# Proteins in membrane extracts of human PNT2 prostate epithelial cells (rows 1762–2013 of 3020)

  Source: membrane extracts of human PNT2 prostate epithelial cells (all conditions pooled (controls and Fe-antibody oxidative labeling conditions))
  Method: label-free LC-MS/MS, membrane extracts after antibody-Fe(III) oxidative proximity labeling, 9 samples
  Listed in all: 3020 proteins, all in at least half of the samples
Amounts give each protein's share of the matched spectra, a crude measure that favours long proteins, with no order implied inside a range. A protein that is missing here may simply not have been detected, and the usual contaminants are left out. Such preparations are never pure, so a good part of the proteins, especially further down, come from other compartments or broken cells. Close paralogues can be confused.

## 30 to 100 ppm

| symbol | accession | protein name | annotated in |
| --- | --- | --- | --- |
| AATF | Q9NY61 | Protein AATF | nucleus and nucleolus |
| ABHD16A | O95870 | Phosphatidylserine lipase ABHD16A | membrane |
| ACER3 | Q9NUN7 | Alkaline ceramidase 3 | endoplasmic reticulum and Golgi |
| ADGRF1 | Q5T601 | Adhesion G-protein coupled receptor F1 | cell membrane and secreted |
| AGPAT1 | Q99943 | 1-acyl-sn-glycerol-3-phosphate acyltransferase alpha | endoplasmic reticulum |
| AKAP13 | Q12802 | A-kinase anchor protein 13 | cytoplasm and cytosol |
| ANXA1 | P04083 | Annexin A1 | nucleus and cytoplasm |
| AP1M1 | Q9BXS5 | AP-1 complex subunit mu-1 | Golgi and cytoplasmic vesicle |
| ARFRP1 | Q13795 | ADP-ribosylation factor-related protein 1 | Golgi |
| ARHGAP17 | Q68EM7 | Rho GTPase-activating protein 17 | membrane and cytoplasm |
| ARHGEF1 | Q92888 | Rho guanine nucleotide exchange factor 1 | cytoplasm and membrane |
| ARL1 | P40616 | ADP-ribosylation factor-like protein 1 | Golgi and membrane |
| ARLN | Q8WVX3 | Sarcoplasmic/endoplasmic reticulum calcium ATPase regulator ARLN | endoplasmic reticulum |
| ARMCX3 | Q9UH62 | Armadillo repeat-containing X-linked protein 3 | mitochondrion and cytoplasm |
| ASCC2 | Q9H1I8 | Activating signal cointegrator 1 complex subunit 2 | nucleus |
| ATP11B | Q9Y2G3 | Phospholipid-transporting ATPase IF | recycling endosome membrane and early endosome |
| ATP5MJ | P56378 | ATP synthase F(0) complex subunit j, mitochondrial | mitochondrion |
| ATP6V0B | Q99437 | V-type proton ATPase 21 kDa proteolipid subunit c'' | cytoplasmic vesicle and clathrin-coated vesicle membrane |
| ATP6V1A | P38606 | V-type proton ATPase catalytic subunit A | cytoplasm and cytosol |
| ATRAID | Q6UW56 | All-trans retinoic acid-induced differentiation factor | nucleus and cell membrane |
| AURKA | O14965 | Aurora kinase A | cytoplasm and cytoskeleton |
| AURKB | Q96GD4 | Aurora kinase B | nucleus and chromosome |
| B3GALT6 | Q96L58 | Beta-1,3-galactosyltransferase 6 | Golgi |
| B4GAT1 | O43505 | Beta-1,4-glucuronyltransferase 1 | Golgi |
| BAZ1B | Q9UIG0 | Tyrosine-protein kinase BAZ1B | nucleus |
| BCL2L1 | Q07817 | Bcl-2-like protein 1 | mitochondrion and cytoplasmic vesicle |
| BNIP1 | Q12981 | Vesicle transport protein SEC20 | endoplasmic reticulum and mitochondrion |
| BRAT1 | Q6PJG6 | Integrator complex assembly factor BRAT1 | nucleus and cytoplasm |
| BST2 | Q10589 | Bone marrow stromal antigen 2 | Golgi and cell membrane |
| C1GALT1C1 | Q96EU7 | C1GALT1-specific chaperone 1 | membrane |
| C6orf120 | Q7Z4R8 | UPF0669 protein C6orf120 | secreted |
| CACYBP | Q9HB71 | Calcyclin-binding protein | nucleus and cytoplasm |
| CAMLG | P49069 | Guided entry of tail-anchored proteins factor CAMLG | endoplasmic reticulum |
| CDK13 | Q14004 | Cyclin-dependent kinase 13 | nucleus |
| CDS1 | Q92903 | Phosphatidate cytidylyltransferase 1 | endoplasmic reticulum |
| CHCHD2 | Q9Y6H1 | Coiled-coil-helix-coiled-coil-helix domain-containing protein 2 | nucleus and mitochondrion |
| CHID1 | Q9BWS9 | Chitinase domain-containing protein 1 | secreted and lysosome |
| CLDN1 | O95832 | Claudin-1 | cell junction and tight junction |
| CNN2 | Q99439 | Calponin-2 |  |
| COPB2 | P35606 | Coatomer subunit beta' | cytoplasm and cytosol |
| CPSF7 | Q8N684 | Cleavage and polyadenylation specificity factor subunit 7 | nucleus and cytoplasm |
| CSNK1G1 | Q9HCP0 | Casein kinase I isoform gamma-1 | cytoplasm |
| CTBP2/CTBP1 | P56545 | C-terminal-binding protein 2 | nucleus and synapse |
| CTDNEP1 | O95476 | CTD nuclear envelope phosphatase 1 | endoplasmic reticulum and nucleus |
| CXADR | P78310 | Coxsackievirus and adenovirus receptor | cell membrane and basolateral cell membrane |
| CYCS | P99999 | Cytochrome c | mitochondrion |
| CYP2S1 | Q96SQ9 | Cytochrome P450 2S1 | endoplasmic reticulum and microsome membrane |
| DCBLD2 | Q96PD2 | Discoidin, CUB and LCCL domain-containing protein 2 | membrane |
| DDX19A/DDX19B | Q9NUU7 | ATP-dependent RNA helicase DDX19A | cytoplasm and nucleus |
| DDX3Y | O15523 | ATP-dependent RNA helicase DDX3Y | cytoplasm and nucleus |
| DDX51 | Q8N8A6 | ATP-dependent RNA helicase DDX51 | nucleus and nucleolus |
| DIDO1 | Q9BTC0 | Death-inducer obliterator 1 | cytoplasm and nucleus |
| DIS3 | Q9Y2L1 | Exosome complex exonuclease RRP44 | cytoplasm and nucleus |
| DOLK | Q9UPQ8 | Dolichol kinase | endoplasmic reticulum |
| DPM2 | O94777 | Dolichol phosphate-mannose biosynthesis regulatory protein | endoplasmic reticulum |
| DPM3 | Q9P2X0 | Dolichol-phosphate mannosyltransferase subunit 3 | endoplasmic reticulum |
| DYNLT1 | P63172 | Dynein light chain Tctex-type 1 | Golgi and cytoplasm |
| EDC3 | Q96F86 | Enhancer of mRNA-decapping protein 3 | cytoplasm and p-body |
| EHD2 | Q9NZN4 | EH domain-containing protein 2 | cell membrane and membrane |
| EMC10 | Q5UCC4 | ER membrane protein complex subunit 10 | endoplasmic reticulum and secreted |
| EMC6 | Q9BV81 | ER membrane protein complex subunit 6 | endoplasmic reticulum |
| EMP2 | P54851 | Epithelial membrane protein 2 | Golgi and cell membrane |
| EXOC3 | O60645 | Exocyst complex component 3 | cytoplasm and perinuclear region |
| EXOC6B | Q9Y2D4 | Exocyst complex component 6B |  |
| EXOC7 | Q9UPT5 | Exocyst complex component 7 | cytoplasm and cytosol |
| FAAH | O00519 | Fatty-acid amide hydrolase 1 | endomembrane system and cytoplasm |
| FAU | P62861 | Ubiquitin-like FUBI-ribosomal protein eS30 fusion protein | cytoplasm and nucleus |
| FSCN1 | Q16658 | Fascin | cytoplasm and cytosol |
| FXR2 | P51116 | RNA-binding protein FXR2 | cytoplasm and cytoplasmic ribonucleoprotein granule |
| GAK | O14976 | Cyclin-G-associated kinase | cytoplasm and perinuclear region |
| GAR1 | Q9NY12 | H/ACA ribonucleoprotein complex subunit 1 | nucleus and nucleolus |
| GIGYF2 | Q6Y7W6 | GRB10-interacting GYF protein 2 |  |
| GLYR1 | Q49A26 | Cytokine-like nuclear factor N-PAC | nucleus and chromosome |
| GOLGA7 | Q7Z5G4 | Golgin subfamily A member 7 | Golgi |
| GOLPH3 | Q9H4A6 | Golgi phosphoprotein 3 | Golgi and mitochondrion |
| GOLT1B | Q9Y3E0 | Vesicle transport protein GOT1B | Golgi |
| GPI | P06744 | Glucose-6-phosphate isomerase | cytoplasm and secreted |
| GPR107 | Q5VW38 | Protein GPR107 | cell membrane and Golgi |
| GRWD1 | Q9BQ67 | Glutamate-rich WD repeat-containing protein 1 | nucleus and nucleolus |
| GTF3C4 | Q9UKN8 | General transcription factor 3C polypeptide 4 | nucleus |
| H2AC25 | Q7L7L0 | Histone H2A type 3 | nucleus and chromosome |
| HERC4 | Q5GLZ8 | Probable E3 ubiquitin-protein ligase HERC4 | cytoplasm and cytosol |
| HEXA | P06865 | Beta-hexosaminidase subunit alpha | lysosome |
| HMGB2 | P26583 | High mobility group protein B2 | nucleus and chromosome |
| HSD17B10 | Q99714 | 3-hydroxyacyl-CoA dehydrogenase type-2 | mitochondrion |
| HSD17B7 | P56937 | 3-keto-steroid reductase/17-beta-hydroxysteroid dehydrogenase 7 | endoplasmic reticulum |
| HSPE1 | P61604 | 10 kDa heat shock protein, mitochondrial | mitochondrion |
| HTATIP2 | Q9BUP3 | Protein HTATIP2 | cytoplasm |
| IDH3B | O43837 | Isocitrate dehydrogenase [NAD] subunit beta, mitochondrial | mitochondrion |
| IGSF3 | O75054 | Immunoglobulin superfamily member 3 | membrane |
| IGSF8 | Q969P0 | Immunoglobulin superfamily member 8 | cell membrane |
| ILKAP | Q9H0C8 | Integrin-linked kinase-associated serine/threonine phosphatase 2C | cytoplasm |
| IMP4 | Q96G21 | U3 small nucleolar ribonucleoprotein protein IMP4 | nucleus and nucleolus |
| IMPDH2 | P12268 | Inosine-5'-monophosphate dehydrogenase 2 | cytoplasm and nucleus |
| INTS3 | Q68E01 | Integrator complex subunit 3 | nucleus and cytoplasm |
| INTS4 | Q96HW7 | Integrator complex subunit 4 | nucleus and cytoplasm |
| ITM2B | Q9Y287 | Integral membrane protein 2B | Golgi and cell membrane |
| ITPR2 | Q14571 | Inositol 1,4,5-trisphosphate-gated calcium channel ITPR2 | endoplasmic reticulum and cytoplasmic vesicle |
| JAK1 | P23458 | Tyrosine-protein kinase JAK1 | endomembrane system |
| KCTD14 | Q9BQ13 | BTB/POZ domain-containing protein KCTD14 |  |
| KDM2A | Q9Y2K7 | Lysine-specific demethylase 2A | nucleus and nucleoplasm |
| KDSR | Q06136 | 3-ketodihydrosphingosine reductase | endoplasmic reticulum |
| KIF22 | Q14807 | Kinesin-like protein KIF22 | nucleus and cytoplasm |
| KLC1 | Q07866 | Kinesin light chain 1 | cell projection and growth cone |
| KPNA4 | O00629 | Importin subunit alpha-3 | cytoplasm and nucleus |
| LAMA5 | O15230 | Laminin subunit alpha-5 | secreted and extracellular space |
| LAMB1 | P07942 | Laminin subunit beta-1 | secreted and extracellular space |
| LGALS1 | P09382 | Galectin-1 | secreted and extracellular space |
| LGALS8 | O00214 | Galectin-8 | cytoplasmic vesicle and cytoplasm |
| LLGL2 | Q6P1M3 | LLGL scribble cell polarity complex component 2 | cytoplasm |
| LRRC57 | Q8N9N7 | Leucine-rich repeat-containing protein 57 | membrane |
| LUC7L3 | O95232 | Luc7-like protein 3 | nucleus |
| LY6E | Q16553 | Lymphocyte antigen 6E | cell membrane |
| MAIP1 | Q8WWC4 | m-AAA protease-interacting protein 1, mitochondrial | mitochondrion |
| MALL | Q13021 | MAL-like protein | membrane |
| MAN1A2 | O60476 | Mannosyl-oligosaccharide 1,2-alpha-mannosidase IB | Golgi |
| MANEAL | Q5VSG8 | Glycoprotein endo-alpha-1,2-mannosidase-like protein | Golgi |
| MAP2K1 | Q02750 | Dual specificity mitogen-activated protein kinase kinase 1 | cytoplasm and cytoskeleton |
| MAP2K3 | P46734 | Dual specificity mitogen-activated protein kinase kinase 3 |  |
| MAP7 | Q14244 | Ensconsin | cytoplasm and perinuclear region |
| MIF | P14174 | Macrophage migration inhibitory factor | secreted and cytoplasm |
| MPC2 | O95563 | Mitochondrial pyruvate carrier 2 | mitochondrion |
| MRPL15 | Q9P015 | Large ribosomal subunit protein uL15m | mitochondrion |
| MRPL21 | Q7Z2W9 | Large ribosomal subunit protein bL21m | mitochondrion |
| MRPL37 | Q9BZE1 | Large ribosomal subunit protein mL37 | mitochondrion |
| MRPL44 | Q9H9J2 | Large ribosomal subunit protein mL44 | mitochondrion |
| MRPL9 | Q9BYD2 | Large ribosomal subunit protein bL9m | mitochondrion |
| MRTO4 | Q9UKD2 | mRNA turnover protein 4 homolog | nucleus and nucleolus |
| MT-ATP6 | P00846 | ATP synthase F(0) complex subunit a | mitochondrion |
| MT-CO3 | P00414 | Cytochrome c oxidase subunit 3 | mitochondrion |
| MTPAP | Q9NVV4 | Poly(A) RNA polymerase, mitochondrial | cytoplasm and mitochondrion |
| NAT14 | Q8WUY8 | Probable N-acetyltransferase 14 | membrane |
| NCOA5 | Q9HCD5 | Nuclear receptor coactivator 5 | nucleus |
| NDC80 | O14777 | Kinetochore protein NDC80 homolog | nucleus and chromosome |
| NDUFA12 | Q9UI09 | NADH dehydrogenase [ubiquinone] 1 alpha subcomplex subunit 12 | mitochondrion |
| NDUFB1 | O75438 | NADH dehydrogenase [ubiquinone] 1 beta subcomplex subunit 1 | mitochondrion |
| NELFB | Q8WX92 | Negative elongation factor B | nucleus |
| NOMO1 | Q15155 | BOS complex subunit NOMO1 | endoplasmic reticulum |
| NOP16 | Q9Y3C1 | Nucleolar protein 16 | nucleus and nucleolus |
| NSA2 | O95478 | Ribosome biogenesis protein NSA2 homolog | nucleus and nucleolus |
| NSUN5 | Q96P11 | 28S rRNA (cytosine-C(5))-methyltransferase | nucleus and nucleolus |
| NUMB | P49757 | Protein numb homolog | cell membrane and endosome membrane |
| NUP54 | Q7Z3B4 | Nucleoporin p54 | nucleus and nuclear pore complex |
| ORC3 | Q9UBD5 | Origin recognition complex subunit 3 | nucleus and chromosome |
| ORC4 | O43929 | Origin recognition complex subunit 4 | nucleus |
| ORMDL1 | Q9P0S3 | ORM1-like protein 1 | endoplasmic reticulum |
| ORMDL3 | Q8N138 | ORM1-like protein 3 | endoplasmic reticulum |
| PACSIN3 | Q9UKS6 | Protein kinase C and casein kinase substrate in neurons protein 3 | cytoplasm and cell membrane |
| PCNA | P12004 | Proliferating cell nuclear antigen | nucleus |
| PDLIM7 | Q9NR12 | PDZ and LIM domain protein 7 | cytoplasm and cytoskeleton |
| PEMT | Q9UBM1 | Phosphatidylethanolamine N-methyltransferase | endoplasmic reticulum and mitochondrion |
| PKP4 | Q99569 | Plakophilin-4 | cell junction and desmosome |
| PLGRKT | Q9HBL7 | Plasminogen receptor (KT) | cell membrane |
| PMPCA | Q10713 | Mitochondrial-processing peptidase subunit alpha | mitochondrion |
| PNN | Q9H307 | Pinin | nucleus and cell junction |
| PNO1 | Q9NRX1 | RNA-binding protein PNO1 | nucleus and nucleolus |
| PNPT1 | Q8TCS8 | Polyribonucleotide nucleotidyltransferase 1, mitochondrial | cytoplasm and mitochondrion |
| POGZ | Q7Z3K3 | Pogo transposable element with ZNF domain | nucleus and chromosome |
| POMK | Q9H5K3 | Protein O-mannose kinase | endoplasmic reticulum |
| PPIG | Q13427 | Peptidyl-prolyl cis-trans isomerase G | nucleus |
| PPP6R3 | Q5H9R7 | Serine/threonine-protein phosphatase 6 regulatory subunit 3 | cytoplasm and nucleus |
| PRDX4 | Q13162 | Peroxiredoxin-4 | cytoplasm and endoplasmic reticulum |
| PRMT5 | O14744 | Protein arginine N-methyltransferase 5 | cytoplasm and nucleus |
| PRPF3 | O43395 | U4/U6 small nuclear ribonucleoprotein Prp3 | nucleus |
| PSAP | P07602 | Prosaposin | lysosome and secreted |
| PSMB7 | Q99436 | Proteasome subunit beta type-7 | cytoplasm and nucleus |
| PSPC1 | Q8WXF1 | Paraspeckle component 1 | nucleus and nucleolus |
| PTP4A2 | Q12974 | Protein tyrosine phosphatase type IVA 2 | cell membrane and early endosome |
| PTPN14 | Q15678 | Tyrosine-protein phosphatase non-receptor type 14 | cytoplasm and cytoskeleton |
| PTPN2 | P17706 | Tyrosine-protein phosphatase non-receptor type 2 | endoplasmic reticulum and nucleus |
| PTPRA | P18433 | Receptor-type tyrosine-protein phosphatase alpha | cell membrane and cell junction |
| RAB11FIP1 | Q6WKZ4 | Rab11 family-interacting protein 1 | recycling endosome and cytoplasmic vesicle |
| RAB11FIP5 | Q9BXF6 | Rab11 family-interacting protein 5 | cytoplasm and recycling endosome membrane |
| RAB12 | Q6IQ22 | Ras-related protein Rab-12 | recycling endosome membrane and lysosome |
| RAB20 | Q9NX57 | Ras-related protein Rab-20 | Golgi and cytoplasmic vesicle |
| RAB27A | P51159 | Ras-related protein Rab-27A | membrane and melanosome |
| RAB31 | Q13636 | Ras-related protein Rab-31 | Golgi and early endosome |
| RAB3GAP1 | Q15042 | Rab3 GTPase-activating protein catalytic subunit | cytoplasm and endoplasmic reticulum |
| RAB5B | P61020 | Ras-related protein Rab-5B | cell membrane and early endosome membrane |
| RAB8B | Q92930 | Ras-related protein Rab-8B | cell membrane and cytoplasmic vesicle |
| RALGAPB | Q86X10 | Ral GTPase-activating protein subunit beta |  |
| RBM17 | Q96I25 | Splicing factor 45 | nucleus |
| RCC2 | Q9P258 | Protein RCC2 | nucleus and nucleolus |
| RCE1 | Q9Y256 | CAAX prenyl protease 2 | endoplasmic reticulum |
| REEP3 | Q6NUK4 | Receptor expression-enhancing protein 3 | endoplasmic reticulum |
| RHOD | O00212 | Rho-related GTP-binding protein RhoD | cell membrane and early endosome |
| RHOF | Q9HBH0 | Rho-related GTP-binding protein RhoF | cell membrane and cytoplasm |
| RHOT1 | Q8IXI2 | Mitochondrial Rho GTPase 1 | mitochondrion |
| RINT1 | Q6NUQ1 | RAD50-interacting protein 1 | cytoplasm and endoplasmic reticulum |
| RPL36AL | Q969Q0 | Ribosomal protein eL42-like | cytoplasm |
| RPS28 | P62857 | Small ribosomal subunit protein eS28 | cytoplasm and cytosol |
| RPS6KA4 | O75676 | Ribosomal protein S6 kinase alpha-4 | nucleus |
| RRAS | P10301 | Ras-related protein R-Ras | cell membrane |
| RRP9 | O43818 | U3 small nucleolar RNA-interacting protein 2 | nucleus and nucleolus |
| RTKN | Q9BST9 | Rhotekin |  |
| RUSF1 | Q96GQ5 | RUS family member 1 | membrane |
| SAAL1 | Q96ER3 | Protein SAAL1 | nucleus |
| SART1 | O43290 | U4/U6.U5 tri-snRNP-associated protein 1 | nucleus |
| SCAMP4 | Q969E2 | Secretory carrier-associated membrane protein 4 | membrane |
| SEC22A | Q96IW7 | Vesicle-trafficking protein SEC22a | endoplasmic reticulum |
| SELENOT | P62341 | Thioredoxin reductase-like selenoprotein T | endoplasmic reticulum |
| SF3B4 | Q15427 | Splicing factor 3B subunit 4 | nucleus |
| SFXN4 | Q6P4A7 | Sideroflexin-4 | mitochondrion |
| SKIC2 | Q15477 | Superkiller complex protein 2 | nucleus and cytoplasm |
| SLC38A1 | Q9H2H9 | Sodium-coupled neutral amino acid symporter 1 | cell membrane |
| SLC38A9 | Q8NBW4 | Neutral amino acid transporter 9 | lysosome and late endosome membrane |
| SLC39A9 | Q9NUM3 | Zinc transporter ZIP9 | Golgi and cell membrane |
| SLC44A1 | Q8WWI5 | Choline transporter-like protein 1 | cell membrane and mitochondrion |
| SLTM | Q9NWH9 | SAFB-like transcription modulator | nucleus |
| SNRPB2 | P08579 | U2 small nuclear ribonucleoprotein B'' | nucleus |
| SRP72 | O76094 | Signal recognition particle subunit SRP72 | cytoplasm and endoplasmic reticulum |
| SRSF1 | Q07955 | Serine/arginine-rich splicing factor 1 | cytoplasm and nucleus |
| STK10 | O94804 | Serine/threonine-protein kinase 10 | cell membrane |
| STX6 | O43752 | Syntaxin-6 | Golgi and recycling endosome membrane |
| SURF1 | Q15526 | Surfeit locus protein 1 | mitochondrion |
| TELO2 | Q9Y4R8 | Telomere length regulation protein TEL2 homolog | cytoplasm and membrane |
| TIMM17A | Q99595 | Mitochondrial import inner membrane translocase subunit Tim17-A | mitochondrion |
| TIMM29 | Q9BSF4 | Mitochondrial import inner membrane translocase subunit Tim29 | mitochondrion |
| TLCD3A | Q8TBR7 | TLC domain-containing protein 3A | cell membrane |
| TM7SF2 | O76062 | Delta(14)-sterol reductase TM7SF2 | microsome membrane and endoplasmic reticulum |
| TMEM115 | Q12893 | Transmembrane protein 115 | Golgi |
| TMEM14C | Q9P0S9 | Transmembrane protein 14C | mitochondrion |
| TMEM192 | Q8IY95 | Transmembrane protein 192 | lysosome and late endosome |
| TMEM50A | O95807 | Transmembrane protein 50A | membrane |
| TMEM63B | Q5T3F8 | Mechanosensitive cation channel TMEM63B | cell membrane and endoplasmic reticulum |
| TNFAIP2 | Q03169 | Tumor necrosis factor alpha-induced protein 2 |  |
| TPCN2 | Q8NHX9 | Two pore channel protein 2 | late endosome membrane and lysosome |
| TRAPPC5 | Q8IUR0 | Trafficking protein particle complex subunit 5 | Golgi and endoplasmic reticulum |
| TRIM59 | Q8IWR1 | Tripartite motif-containing protein 59 | endoplasmic reticulum |
| TRIP13 | Q15645 | Pachytene checkpoint protein 2 homolog |  |
| TSR1 | Q2NL82 | Pre-rRNA-processing protein TSR1 homolog | nucleus and nucleolus |
| TTI1 | O43156 | TELO2-interacting protein 1 homolog | cytoplasm |
| TUBA1C | Q9BQE3 | Tubulin alpha-1C chain | cytoplasm and cytoskeleton |
| TXNDC5 | Q8NBS9 | Thioredoxin domain-containing protein 5 | endoplasmic reticulum |
| UBA1 | P22314 | Ubiquitin-like modifier-activating enzyme 1 | cytoplasm and mitochondrion |
| UBE2D3/UBE2D2 | P61077 | Ubiquitin-conjugating enzyme E2 D3 | cell membrane and endosome membrane |
| UBIAD1 | Q9Y5Z9 | UbiA prenyltransferase domain-containing protein 1 | endoplasmic reticulum and Golgi |
| USP24 | Q9UPU5 | Ubiquitin carboxyl-terminal hydrolase 24 |  |
| USP39 | Q53GS9 | Ubiquitin carboxyl-terminal hydrolase 39 | nucleus |
| VKORC1L1 | Q8N0U8 | Vitamin K epoxide reductase complex subunit 1-like protein 1 | endoplasmic reticulum |
| VMA21 | Q3ZAQ7 | Vacuolar ATPase assembly integral membrane protein VMA21 | endoplasmic reticulum and cytoplasmic vesicle |
| VMA22 | Q96NT0 | Vacuolar ATPase assembly protein VMA22 | endosome and lysosome |
| VPS11 | Q9H270 | Vacuolar protein sorting-associated protein 11 homolog | endosome and late endosome membrane |
| VRK2 | Q86Y07 | Serine/threonine-protein kinase VRK2 | cytoplasm and endoplasmic reticulum |
| WAPL | Q7Z5K2 | Wings apart-like protein homolog | nucleus and chromosome |
| WARS1 | P23381 | Tryptophan--tRNA ligase, cytoplasmic | cytoplasm |
| WASHC5 | Q12768 | WASH complex subunit 5 | cytoplasm and cytosol |
| WDR74 | Q6RFH5 | WD repeat-containing protein 74 | nucleus and nucleolus |
| YIPF6 | Q96EC8 | Protein YIPF6 | Golgi |
| YWHAQ | P27348 | 14-3-3 protein theta | cytoplasm |
| ZFR | Q96KR1 | Zinc finger RNA-binding protein | nucleus and cytoplasm |
| ZNF638 | Q14966 | Zinc finger protein 638 | nucleus |